## Equus caballus SRP68, Signal recognition particle subunit SRP68 [A0A9L0REJ1]

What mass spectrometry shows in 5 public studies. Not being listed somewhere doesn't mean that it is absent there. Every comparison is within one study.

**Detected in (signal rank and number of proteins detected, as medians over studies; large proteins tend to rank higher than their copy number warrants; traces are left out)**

- myofibroblasts: no. 980 of 3200 (1 study)
- right atrium: no. 1700 of 4800 (1 study)
- left ventricle: no. 1700 of 4500 (1 study)
- left atrium: no. 1700 of 4500 (1 study)
- right ventricle: no. 1700 of 4600 (1 study)
- articular cartilage: no. 1600 of 3000 (1 study)
- endometrium: no. 1400 of 2000 (1 study)
- deep digital flexor tendon: no. 2300 of 3900 (1 study)
- superficial digital flexor tendon: no. 2500 of 4600 (1 study)
- common digital extensor tendon: no. 2500 of 3800 (1 study)